Caenorhabditis elegans ZM domain-containing protein (CELE_F54D5.15)

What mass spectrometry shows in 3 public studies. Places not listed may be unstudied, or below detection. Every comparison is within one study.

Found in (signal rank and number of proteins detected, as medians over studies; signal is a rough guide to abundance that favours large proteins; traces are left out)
- whole animal — #4000 of 6000 (1 study)

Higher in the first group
- UV-B (60 mJ/cm2, 6 h) vs mock treatment [whole L1 larvae of Caenorhabditis elegans (wild type N2)]: 1.6-fold (n=5)

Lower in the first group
- cisplatin (300 ug/ml, 6 h) vs untreated, in sek-1 mutants [1-day-old adult Caenorhabditis elegans sek-1 mutant worms]: 1.7-fold (n=4)